TG 18:1_20:5_22:6

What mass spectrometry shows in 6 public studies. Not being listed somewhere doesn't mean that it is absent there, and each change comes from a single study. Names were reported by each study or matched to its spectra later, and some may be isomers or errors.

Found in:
- ear skin (Mus musculus); 2 studies
- liver (Mus musculus); 2 studies
- skeletal muscle (Danio rerio); 1 study
- subcutaneous adipose tissue (Homo sapiens); 1 study
- visceral adipose tissue (Homo sapiens); 1 study
- adrenal gland (Mus musculus); 1 study
- feces (Mus musculus); 1 study
- skeletal muscle (Mus musculus); 1 study
- blood serum (Mus musculus); 1 study

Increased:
- high-fat diet vs chow diet, both with plain water [serum of adult male C57BL/6 mice]: 1.6x (n=11)
- obese vs lean, subcutaneous depot [subcutaneous white adipose tissue pools from humans]: 9.8x (n=3)

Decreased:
- deoxycholic acid in drinking water vs plain water, both on chow diet [serum of adult male C57BL/6 mice]: 3.1x (n=11)
- Fads2 knockout vs wild type [ear skin of 8-10 week old male C57BL/6J mice]: 2.8x (n=3)
- Spade vs wild type at 10 weeks [ear skin of mice at 10 weeks of age]: 2.6x (n=3)
- Fads2 knockout vs wild type [liver of 8-10 week old male C57BL/6J mice]: 6.4x (n=3)